Macaca fascicularis CACNA2D1 – Calcium voltage-gated channel auxiliary subunit alpha2delta 1

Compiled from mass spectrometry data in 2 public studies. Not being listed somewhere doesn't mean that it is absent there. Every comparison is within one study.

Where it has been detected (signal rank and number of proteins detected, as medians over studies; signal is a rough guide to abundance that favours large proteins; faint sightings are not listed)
  cerebral cortex	rank 540 of 5300 (1 study)
  spinal cord	rank 930 of 5200 (1 study)

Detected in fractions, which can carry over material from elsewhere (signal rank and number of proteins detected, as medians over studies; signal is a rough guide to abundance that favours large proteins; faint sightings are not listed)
  cerebral cortex, synaptosomes	rank 720 of 7900 (1 study)